Rattus norvegicus Ing5 (Inhibitor of growth protein)

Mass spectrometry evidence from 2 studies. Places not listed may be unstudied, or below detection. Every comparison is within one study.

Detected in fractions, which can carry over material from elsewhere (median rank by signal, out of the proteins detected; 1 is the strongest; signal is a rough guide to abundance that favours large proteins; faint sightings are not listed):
- INS-1E cells, nucleus | rank 2500 of 9300 (1 study)

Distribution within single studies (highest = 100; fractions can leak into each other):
- fractions of INS-1E cells: nucleus 100, whole 9, membranes 7

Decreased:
- rat INS-1E insulinoma cells; thapsigargin 200 nM (24 h) vs untreated: 1.4x (n=2)

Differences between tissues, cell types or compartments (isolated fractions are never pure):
- Rattus norvegicus INS-1E cells; nucleus vs total lysate: 11x higher (n=3)